# Chlorocebus sabaeus SH3 domain containing 19 (SH3D19)

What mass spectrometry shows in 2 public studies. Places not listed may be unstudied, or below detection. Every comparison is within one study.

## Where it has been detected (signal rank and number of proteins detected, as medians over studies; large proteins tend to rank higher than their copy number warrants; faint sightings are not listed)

Vero E6 cells (Chlorocebus sabaeus with Severe acute respiratory syndrome coronavirus 2) — #2300 of 6100 (1 study)
Vero E6 cells — #2400 of 6100 (1 study)
COS-7 cells — #5000 of 7900 (1 study)